Title: atpC (ATP synthase epsilon chain) in Rhizobium favelukesii

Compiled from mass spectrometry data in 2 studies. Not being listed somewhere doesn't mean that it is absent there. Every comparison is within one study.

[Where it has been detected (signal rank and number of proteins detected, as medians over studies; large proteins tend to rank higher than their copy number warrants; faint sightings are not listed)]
- cultured cells [rank 150 of 3300 (1 study)]

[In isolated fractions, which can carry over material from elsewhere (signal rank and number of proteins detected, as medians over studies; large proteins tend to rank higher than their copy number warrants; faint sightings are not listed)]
- cultured cells, membranes [rank 68 of 2800 (1 study)]
- cultured cells, cytosol [rank 510 of 1800 (1 study)]